# Homo sapiens HSPB11 Intraflagellar transport protein 25 homolog

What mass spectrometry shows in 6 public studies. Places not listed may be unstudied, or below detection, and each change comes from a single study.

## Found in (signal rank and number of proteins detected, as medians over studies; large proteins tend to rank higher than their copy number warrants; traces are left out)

- blood platelets	rank 1900 of 4100 (1 study)
- T24 cells	rank 2500 of 5700 (1 study)
- NALM-6 cells	rank 3800 of 8100 (1 study)
- cervical squamous cell carcinoma cells	rank 4400 of 6300 (1 study)

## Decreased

- human Ff-I01 iPSCs differentiated into hepatocyte-like cells in 2D culture; day 7 of differentiation vs day 0 iPSCs: 3.7-fold (n=3)
- human Ff-I01 iPSCs differentiated into hepatocyte-like cells in 2D culture; day 9 of differentiation vs day 0 iPSCs: 3.1-fold (n=3)
- human Ff-I01 iPSCs differentiated into hepatocyte-like cells in 2D culture; day 11 of differentiation vs day 0 iPSCs: 4.1-fold (n=3)
- human Ff-I01 iPSCs differentiated into hepatocyte-like cells in 2D culture; day 13 of differentiation vs day 0 iPSCs: 3.1-fold (n=3); this study has 2 more such comparisons
- pancreatic cells differentiated in vitro from human embryonic stem cell line HUES8; day 59 duct-like organoids vs day 13 pancreatic progenitors: 1.4-fold (n=3)